== CREB1 (cAMP response element-binding protein) in Gallus gallus [Q7SX83] ==

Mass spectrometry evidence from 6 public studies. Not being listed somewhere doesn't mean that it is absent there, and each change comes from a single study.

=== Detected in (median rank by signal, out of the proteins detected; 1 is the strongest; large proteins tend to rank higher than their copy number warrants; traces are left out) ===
DT40 cells [rank 1900 of 6100 (1 study)]
liver [rank 2100 of 5300 (1 study)]
bursa of Fabricius (Gallus gallus with Reticuloendotheliosis virus) [rank 2300 of 5600 (1 study)]
brain [rank 3000 of 6300 (1 study)]
chondrogenic micromass culture [rank 3100 of 5900 (1 study)]
midbrain [rank 3400 of 5800 (1 study)]

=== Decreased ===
day 15 vs day 1 of chondrogenic culture [chondrogenic micromass cultures from chicken embryonic limb bud chondroprogenitor cells]: quantified only in Day 1 (n=3)
day 6 vs day 1 of chondrogenic culture [chondrogenic micromass cultures from chicken embryonic limb bud chondroprogenitor cells]: quantified only in Day 1 (n=3)